SWI5-dependent HO expression protein 3 (SHE3), Candida albicans [Q5ABV6]

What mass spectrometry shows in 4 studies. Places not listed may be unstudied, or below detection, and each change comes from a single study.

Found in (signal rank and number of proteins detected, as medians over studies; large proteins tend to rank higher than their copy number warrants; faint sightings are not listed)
* cultured cells — #1400 of 3600 (3 studies, 440 to 1500)
* bone marrow-derived macrophages (Mus musculus with Candida albicans) — #3900 of 9300 (1 study)

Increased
* Candida albicans SC5314 cells; Lee medium vs YNB minimal medium: 2.2× (n=4)
* Candida albicans SC5314 cells; Spider medium vs YNB minimal medium: 2.4× (n=4)

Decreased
* Candida albicans cells; gid5 deletion vs wild type: 1.5× (n=3)